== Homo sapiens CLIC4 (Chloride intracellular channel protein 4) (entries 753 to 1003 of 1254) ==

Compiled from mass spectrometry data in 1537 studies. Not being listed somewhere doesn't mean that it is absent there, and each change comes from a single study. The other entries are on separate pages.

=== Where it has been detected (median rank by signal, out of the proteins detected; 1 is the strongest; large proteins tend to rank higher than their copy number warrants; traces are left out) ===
- peripheral blood AML blasts [rank 2000 of 5500 (1 study)]
- NB4 cells [rank 1900 of 4900 (2 studies, 1300 to 2500)]
- decidua [rank 1200 of 1900 (1 study)]
- pelvis bone marrow [rank 2000 of 5500 (1 study)]
- urothelial tumoroids [rank 1700 of 3800 (1 study)]
- 1411H cells [rank 1200 of 2100 (1 study)]
- Huh7 cells (Homo sapiens with MERS coronavirus) [rank 2300 of 6900 (1 study)]
- SCC-25 cells [rank 1600 of 3300 (1 study)]
- gingival crevicular fluid (Homo sapiens with microbial community) [rank 1400 of 2500 (1 study)]
- MCF7 and T47D cells [rank 2400 of 7400 (1 study)]
- K029A cells [rank 2200 of 6600 (1 study)]
- PEO1 cells [rank 2200 of 6300 (1 study)]
- KM12 cells [rank 2100 of 5500 (2 studies, 2000 to 2200)]
- occipital cortex [rank 1700 of 3800 (1 study)]
- pancreatic β-like cell spheroids [rank 1400 of 2400 (1 study)]
- LNCaP AI cells [rank 2300 of 6700 (1 study)]
- prefrontal cortex [rank 1100 of 1600 (3 studies, 970 to 3000)]
- skeletal muscle [rank 1700 of 3700 (6 studies, 1300 to 2400)]
- MEG-01 cells [rank 2400 of 7300 (2 studies, 1400 to 3400)]
- honeycomb cyst airway [rank 1700 of 3500 (1 study)]
- ML-2 cells [rank 2200 of 5800 (1 study)]
- prostate cancer cells [rank 2600 of 8400 (2 studies, 1400 to 3900)]
- MDA-MB-415 cells [rank 1800 of 4000 (1 study)]
- NCI-H292 cells [rank 2200 of 6000 (1 study)]
- CHLA-266 cells [rank 1500 of 2700 (1 study)]
- bone marrow leukemic blasts [rank 1400 of 2200 (1 study)]
- imBMEP-A cells [rank 1700 of 3500 (1 study)]
- AML cells [rank 2300 of 5800 (4 studies, 320 to 3400)]
- cortical neurons [rank 1400 of 2200 (1 study)]
- intestine [rank 1400 of 2200 (1 study)]
- N/TERT-1 keratinocytes [rank 2500 of 6900 (1 study)]
- HPAF-II cells [rank 1600 of 2700 (3 studies, 530 to 1800)]
- colon organoids [rank 1800 of 3300 (3 studies, 1100 to 1800)]
- Hep3B2.1-7 cells [rank 2500 of 6600 (1 study)]
- H460 cells [rank 2500 of 6500 (1 study)]
- HaCaT cells (Homo sapiens with Human alphaherpesvirus 1) [rank 2400 of 5800 (1 study)]
- vertebra [rank 2400 of 5700 (1 study)]
- OMM2.3 cells [rank 1800 of 3300 (1 study)]
- NCI-H23 cells [rank 2500 of 6100 (2 studies, 1800 to 3100)]
- RERF-LC-KJ cells [rank 1800 of 3300 (1 study)]
- perirhinal cortex [rank 2300 of 4900 (1 study)]
- urothelial tumor cells [rank 2000 of 3700 (1 study)]
- CD34+ bone marrow cells [rank 2100 of 4100 (1 study)]
- HL-60 cells [rank 2400 of 5500 (4 studies, 1500 to 2700)]
- H441 cells [rank 2900 of 7700 (2 studies, 2300 to 3500)]
- KYSE-270 cells [rank 3000 of 8300 (1 study)]
- skull [rank 2100 of 4200 (2 studies, 2100 to 2200)]
- SU.86.86 cells [rank 3000 of 7900 (1 study)]
- AML blasts [rank 2600 of 5800 (2 studies, 2200 to 3000)]
- differentiated neurons [rank 1900 of 3200 (1 study)]
- ALL-SIL cells [rank 2000 of 3300 (1 study)]
- colon goblet cells [rank 2800 of 6800 (1 study)]
- exocrine pancreas parenchyma [rank 1700 of 2500 (1 study)]
- ovarian carcinoma [rank 2300 of 4400 (1 study)]
- OV81.2 cells [rank 3000 of 7200 (1 study)]
- tumor [rank 2800 of 6200 (1 study)]
- pelvis [rank 2700 of 5400 (1 study)]
- intracellular in epithelial cells (Pseudomonas aeruginosa with Homo sapiens) [rank 2400 of 4200 (1 study)]
- thymus [rank 2100 of 3100 (1 study)]
- nasal epithelium ALI culture (Homo sapiens with Severe acute respiratory syndrome coronavirus 2) [rank 2500 of 4300 (1 study)]
- OE33 cells [rank 2600 of 4600 (2 studies, 1500 to 3700)]
- intestinal organoid monolayers (Homo sapiens with microbial community) [rank 3100 of 6300 (1 study)]
- LS1034 cells [rank 3500 of 7900 (1 study)]
- nasal epithelium ALI culture [rank 2700 of 4300 (1 study)]
- iPSC-derived cardioids [rank 2800 of 4600 (1 study)]
- blood neutrophils [rank 2700 of 4300 (4 studies, 1200 to 3000)]
- T cells [rank 2900 of 4800 (4 studies, 930 to 3100)]
- bile duct [rank 2900 of 4600 (1 study)]
- TT cells [rank 4500 of 8100 (1 study)]
- OV231 cells [rank 4600 of 7200 (1 study)]
- mammary xenograft tumor (Homo sapiens with Mus musculus) [rank 5600 of 8100 (1 study)]

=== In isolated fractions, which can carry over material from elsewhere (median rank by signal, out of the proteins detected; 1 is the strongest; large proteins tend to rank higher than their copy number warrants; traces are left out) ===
- iPSC-derived astrocytes, extracellular vesicles [rank 38 of 3600 (1 study)]
- iPSC-derived astrocytes, extracellular vesicles (Homo sapiens with JC polyomavirus) [rank 46 of 3600 (1 study)]
- HUVEC, extracellular vesicles (Homo sapiens with Zika virus) [rank 31 of 660 (1 study)]
- HIPEC cells, extracellular vesicles [rank 61 of 2200 (1 study)]
- ARPE-19 cells, extracellular vesicles [rank 59 of 1700 (1 study)]
- HIPEC cells, extracellular vesicles (Homo sapiens with Human betaherpesvirus 5) [rank 74 of 2300 (1 study)]
- fibroblasts, cytosol [rank 130 of 6100 (1 study)]
- MOLM-14 cells, extracellular vesicles [rank 89 of 2800 (1 study)]
- fibroblasts, cytosol (Homo sapiens with Murine respirovirus) [rank 130 of 5900 (1 study)]
- IMR-90 cells, soluble fraction [rank 140 of 7100 (1 study)]
- myotubes, culture medium [rank 95 of 2500 (1 study)]
- vascular smooth muscle cells, extracellular vesicles [rank 120 of 3900 (1 study)]
- trophectoderm stem cells, extracellular vesicles [rank 100 of 2300 (1 study)]
- WI-26 fibroblasts, culture medium [rank 100 of 2000 (1 study)]
- NCCIT cells, membranes [rank 140 of 3400 (1 study)]
- MRC-5 cells, extracellular vesicles [rank 68 of 830 (1 study)]
- IMR-90 cells, insoluble fraction [rank 210 of 7300 (1 study)]
- 16HBE14o- cells, extracellular vesicles [rank 86 of 1200 (1 study)]
- A3.01 cells, extracellular vesicles [rank 74 of 770 (1 study)]
- MDA-MB-231 cells, cytosol [rank 190 of 4200 (1 study)]
- HUVEC, culture medium [rank 170 of 3100 (1 study)]
- brain white matter, myelin [rank 210 of 4600 (1 study)]
- pancreatic stellate cells, culture medium [rank 150 of 2100 (1 study)]
- HUVEC, extracellular matrix deposit [rank 140 of 1700 (1 study)]
- MCF10A cells, extracellular vesicles [rank 120 of 1300 (2 studies, 69 to 180)]
- placental mesenchymal stromal cells, extracellular vesicles [rank 100 of 880 (1 study)]
- bone marrow mesenchymal stem cells, culture medium [rank 110 of 870 (1 study)]
- glioma cells, extracellular vesicles [rank 120 of 980 (1 study)]
- U2OS cells, mitochondrial membranes [rank 240 of 3600 (1 study)]
- H1299 cells, extracellular vesicles [rank 100 of 640 (1 study)]
- HCA2 fibroblasts, cytosol [rank 69 of 300 (1 study)]
- MDA-MB-231 cells, sheddome supernatant [rank 180 of 2100 (1 study)]
- virions (Human betaherpesvirus 5 with Homo sapiens) [rank 200 of 2300 (2 studies, 130 to 260)]
- OVCAR-8 cells, cell surface [rank 150 of 1300 (1 study)]
- engineered vascular tissue, soluble extract [rank 380 of 8100 (1 study)]
- YTS-1 cells, extracellular vesicles [rank 87 of 410 (1 study)]
- iPSC-derived astrocytes, culture medium [rank 250 of 3100 (1 study)]
- 16HBE14o- cells, microvesicles [rank 290 of 3800 (1 study)]
- fibroblasts, mitochondria-enriched membranes [rank 260 of 3100 (1 study)]
- lung, soluble fraction [rank 230 of 2300 (1 study)]
- Expi293F cells, extracellular vesicles [rank 260 of 2900 (1 study)]
- glioblastoma cells, culture medium [rank 240 of 2300 (2 studies, 150 to 320)]
- MDA-MB-231 cells, culture medium [rank 220 of 2000 (3 studies, 170 to 420)]
- LN-308 cells, culture medium [rank 160 of 1100 (1 study)]
- BJ fibroblasts, protein aggregates [rank 190 of 1500 (1 study)]
- dental pulp stem cells, culture medium [rank 240 of 2300 (1 study)]
- adipocytes, culture medium [rank 210 of 1600 (1 study)]
- umbilical vein endothelial cells, mitochondria (Homo sapiens with Acinetobacter baumannii) [rank 260 of 2600 (1 study)]
- Jurkat cells, extracellular vesicles [rank 340 of 4100 (2 studies, 310 to 370)]
- LAPC-4 cells, extracellular vesicles [rank 400 of 5600 (1 study)]
- HS-5 cells, culture medium [rank 240 of 1900 (1 study)]
- U2OS cells, microtubule-enriched residue [rank 300 of 2800 (1 study)]
- 16HBE14o- cells, microvesicles (Homo sapiens with Mycobacteroides abscessus) [rank 380 of 4500 (1 study)]
- PANC-1 cells, culture medium [rank 260 of 2200 (2 studies, 160 to 370)]
- aorta, whole extract [rank 200 of 1200 (1 study)]
- monocyte-derived macrophages, culture medium [rank 170 of 930 (1 study)]
- MDA-MB-231 cells, extracellular vesicles [rank 230 of 1600 (4 studies, 170 to 230)]
- adipose-derived mesenchymal stromal cells, culture medium [rank 360 of 3700 (2 studies, 200 to 510)]
- bronchial epithelial cells, mucus [rank 370 of 4000 (1 study)]
- endometrial stromal cells, culture medium [rank 150 of 620 (1 study)]
- JEG-3 cells, extracellular vesicles (Homo sapiens with Zika virus) [rank 240 of 1600 (1 study)]
- mesenchymal stem cells, culture medium [rank 180 of 950 (1 study)]
- 3D bone model, culture medium [rank 280 of 2300 (1 study)]
- PANC-1 cells, extracellular vesicles [rank 300 of 2500 (1 study)]
- endothelial cells, soluble fraction [rank 140 of 530 (1 study)]
- ascites, extracellular vesicles [rank 240 of 1600 (2 studies, 83 to 400)]
- HEK293 cells, culture medium [rank 300 of 2500 (1 study)]
- fibroblasts, organelles (Homo sapiens with Murine respirovirus) [rank 490 of 6700 (1 study)]
- HCT116 cells, membranes [rank 370 of 3800 (1 study)]
- engineered vascular tissue, ECM-enriched extract (guanidine) [rank 540 of 7800 (1 study)]
- carotid atherosclerotic plaque, extracellular vesicles [rank 200 of 1100 (1 study)]
- SW480 cells, culture medium [rank 440 of 5100 (1 study)]
- NCI-H2081 cells, culture medium [rank 240 of 1400 (1 study)]
- aorta, anion exchange late peak [rank 220 of 1200 (1 study)]
- brain microvessels, microvessels [rank 260 of 1600 (1 study)]
- HEK293F cells, cytoplasm [rank 490 of 5700 (1 study)]
- nasal epithelial cells, mucus [rank 410 of 4000 (1 study)]
- aorta, heparin cation exchange peak [rank 280 of 1900 (1 study)]
- fibroblasts, organelles [rank 540 of 6700 (1 study)]
- blood vessel organoids, secretome [rank 150 of 510 (1 study)]
- cardiac progenitor cells, extracellular vesicles [rank 210 of 960 (2 studies, 170 to 260)]
- HEK293 cells, cytosol [rank 410 of 3500 (1 study)]
- stem cells from human exfoliated deciduous teeth, culture medium [rank 320 of 2100 (1 study)]
- NLF cells, plasma membrane [rank 450 of 4300 (1 study)]
- aorta, anion exchange early peak [rank 240 of 1200 (1 study)]
- BEAS-2B cells, cytoplasm [rank 440 of 3800 (1 study)]
- retina, lysis buffer extract [rank 480 of 4400 (1 study)]
- HT-1197 cells, amyloid fraction [rank 280 of 1500 (1 study)]
- IMR-5 cells, plasma membrane [rank 490 of 4500 (1 study)]
- brain microvascular endothelial cells, culture medium [rank 300 of 1700 (1 study)]
- foreskin fibroblasts, cytoplasm [rank 570 of 5900 (1 study)]
- mesenchymal stromal cells, extracellular vesicles [rank 350 of 2200 (1 study)]
- fibroblasts, culture medium [rank 230 of 970 (2 studies, 150 to 320)]
- ARPE-19 cells, early endosomes [rank 380 of 2600 (1 study)]
- HPDE cells, culture medium [rank 340 of 2000 (1 study)]
- pancreatic ductal adenocarcinoma cells, secretome [rank 430 of 3100 (1 study)]
- urine, extracellular vesicles [rank 380 of 2300 (2 studies, 260 to 500)]
- ASC52telo cells, extracellular vesicles [rank 490 of 3700 (1 study)]
- HNSCC cell lines, culture medium [rank 440 of 3000 (1 study)]
- induced pluripotent stem cells, culture medium [rank 320 of 1600 (1 study)]
- RKO cells, culture medium [rank 380 of 2200 (1 study)]
- BEAS-2B cells, nucleus [rank 490 of 3600 (1 study)]
- MHCC97L cells, culture medium [rank 270 of 1100 (1 study)]
- kidney tubulointerstitium, extracellular matrix-enriched fraction [rank 330 of 1500 (1 study)]
- glioblastoma cells, mitochondria-associated membranes [rank 740 of 7500 (1 study)]
- K562 cells, lysosomal insoluble fraction [rank 510 of 3600 (1 study)]
- HBEC34-KT cells, culture medium [rank 320 of 1400 (1 study)]
- spinal cord, synaptoneurosomes [rank 640 of 5500 (1 study)]
- blood plasma, extracellular vesicles [rank 320 of 1400 (2 studies, 180 to 470)]
- cingulate gyrus, sarkosyl-insoluble fraction [rank 290 of 1100 (1 study)]
- platelets, secretome [rank 380 of 1900 (1 study)]
- MCF7 cells, membrane and organelle fraction [rank 370 of 1800 (1 study)]
- HEK293F cells, microsomes [rank 520 of 3500 (1 study)]
- HepG2 cells, culture medium [rank 290 of 1100 (1 study)]
- HEK293F cells, cytosol [rank 470 of 2900 (1 study)]
- bone marrow mesenchymal stromal cells, culture medium [rank 390 of 1900 (1 study)]
- MHCC97L cells, extracellular vesicles [rank 340 of 1500 (1 study)]
- HCT116 cells, cytoplasm [rank 490 of 3000 (2 studies, 440 to 550)]
- cerebral cortex, sarkosyl-insoluble fraction [rank 390 of 1800 (1 study)]
- JEG-3 cells, extracellular vesicles [rank 370 of 1600 (1 study)]
- C-33 A cells, cytoplasm [rank 440 of 2300 (1 study)]
- U937 cells, culture medium [rank 430 of 2100 (1 study)]
- MHCCLM3 cells, extracellular vesicles [rank 370 of 1500 (1 study)]
- brain microvascular endothelial cells, extracellular vesicles [rank 460 of 2200 (2 studies, 190 to 720)]
- C91/PL cells, virions (Homo sapiens with Human T-lymphotropic virus 1) [rank 450 of 2100 (1 study)]
- PLB-985 cells, extracellular vesicles [rank 390 of 1500 (1 study)]
- PC-3 cells, extracellular vesicles [rank 480 of 2300 (2 studies, 240 to 720)]
- THP-1 cells, culture medium [rank 440 of 2000 (1 study)]
- AC16 cells, extracellular vesicles [rank 450 of 2000 (1 study)]
- bronchoalveolar lavage fluid, depleted of abundant proteins [rank 410 of 1700 (1 study)]
- brain, sarkosyl-insoluble fraction [rank 500 of 2500 (1 study)]
- PLB-985 cells, extracellular vesicles (Homo sapiens with Aspergillus fumigatus) [rank 400 of 1500 (1 study)]
- MIA PaCa-2 cells, culture medium [rank 530 of 2600 (1 study)]
- H2228 cells, culture medium [rank 390 of 1300 (1 study)]
- HEK293 cells, soluble fraction [rank 700 of 4300 (1 study)]
- keratinocytes, culture medium [rank 440 of 1600 (1 study)]
- white matter, extracellular vesicles [rank 660 of 3500 (1 study)]
- SU-DHL-5 cells, chromatin [rank 650 of 3400 (1 study)]
- fibroblasts, nucleus (Homo sapiens with Murine respirovirus) [rank 920 of 6600 (1 study)]
- HEK293 cells, mitochondria [rank 680 of 3600 (4 studies, 250 to 1600)]
- frontal cortex, sarkosyl-insoluble fraction [rank 520 of 2100 (1 study)]
- fetal cortex cerebroids, cellular CHAPS-soluble fraction [rank 600 of 2700 (1 study)]
- colorectal cancer organoids, culture medium [rank 700 of 3700 (1 study)]
- myoblasts, membranes [rank 630 of 3000 (1 study)]
- HEK293T cells, extracellular vesicles [rank 540 of 2100 (3 studies, 470 to 540)]
- retinal pigment epithelium, mitochondria-enriched fraction [rank 750 of 4100 (1 study)]
- HCT116 cells, culture medium [rank 580 of 2500 (1 study)]
- MDS-L cells, nucleus [rank 580 of 2400 (1 study)]
- SK-N-BE(2)-C cells, plasma membrane [rank 850 of 4900 (1 study)]
- metastatic melanoma tissue, extracellular vesicles [rank 950 of 6000 (1 study)]
- amniotic fluid, extracellular vesicles [rank 710 of 3400 (3 studies, 250 to 1000)]
- fibroblasts, nucleus [rank 1000 of 6600 (1 study)]
- apoptotic bodies, extracellular vesicles [rank 580 of 2200 (1 study)]
- cancer-associated fibroblasts, culture medium [rank 800 of 4100 (1 study)]
- umbilical vein endothelial cells, mitochondria [rank 680 of 2900 (1 study)]
- HEK293T cells, mitochondria [rank 670 of 2800 (1 study)]
- SUIT-2 cells, culture medium [rank 560 of 1900 (1 study)]
- DOK cells, migrasomes [rank 620 of 2300 (1 study)]
- naive pluripotent stem cells, chromatin [rank 1000 of 5600 (1 study)]
- SH-SY5Y cells, mitochondria [rank 720 of 3000 (1 study)]
- NGP cells, plasma membrane [rank 1000 of 5500 (1 study)]
- retina, RIPA buffer extract [rank 920 of 4600 (1 study)]
- kidney organoids, cellular fraction [rank 880 of 4100 (1 study)]
- glomerulus, cellular fraction [rank 660 of 2300 (1 study)]
- BxPC-3 cells, culture medium [rank 700 of 2600 (1 study)]
- cerebral cortex, microvessels [rank 1100 of 6100 (1 study)]
- KE-37 cells, centrosomes [rank 770 of 3000 (1 study)]
- U2OS cells, mitochondria-enriched membranes [rank 880 of 3900 (1 study)]
- SH-SY5Y cells, cell surface [rank 680 of 2300 (1 study)]
- NBL-S cells, plasma membrane [rank 990 of 4800 (1 study)]
- MEG-01 cells, secretome [rank 700 of 2300 (1 study)]
- MRC-5 cells, membranes [rank 790 of 2800 (1 study)]
- induced pluripotent stem cells, mitochondria-enriched membranes [rank 890 of 3300 (1 study)]
- angular gyrus, sarkosyl-insoluble fraction [rank 1300 of 7500 (1 study)]
- KM12L4a cells, culture medium [rank 820 of 2700 (1 study)]
- angular gyrus, Sarkosyl-soluble fraction [rank 1200 of 4000 (1 study)]
- neuroblastoma xenograft, plasma membrane [rank 1300 of 4500 (1 study)]
- lung cancer cell lines, culture medium [rank 1200 of 4100 (1 study)]
- colorectal cancer cell lines, culture medium [rank 1200 of 4100 (1 study)]
- MDA-MB-231 cells, nucleus [rank 1300 of 4600 (1 study)]